# PA0345 (DUF2868 domain-containing protein), Pseudomonas aeruginosa

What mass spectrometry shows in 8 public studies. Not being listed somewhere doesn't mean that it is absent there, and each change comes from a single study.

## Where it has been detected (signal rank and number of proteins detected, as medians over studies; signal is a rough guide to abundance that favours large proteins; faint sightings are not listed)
• cultured cells (Pseudomonas aeruginosa with Pseudomonas phage WCHPA-P1)  #1300 of 3400 (1 study)
• cultured cells  #1800 of 3800 (5 studies, 1300 to 2200)

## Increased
• carbenicillin (4 h) vs untreated 4 h control — Pseudomonas aeruginosa clinical isolate LESB58 grown in cation-adjusted Mueller-Hinton broth — 7.9-fold (n=4)

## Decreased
• oxaborole-resistant mutant 7 vs wild type — Pseudomonas aeruginosa cultured in LB medium to early stationary phase — 2.8-fold (n=4)

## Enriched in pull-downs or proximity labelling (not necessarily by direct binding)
• heme probe IW39 vs DMSO, cells grown in minimal medium — probe-labelled, biotin-enriched proteins from Pseudomonas aeruginosa PAO1 cells — 2.3-fold (n=4)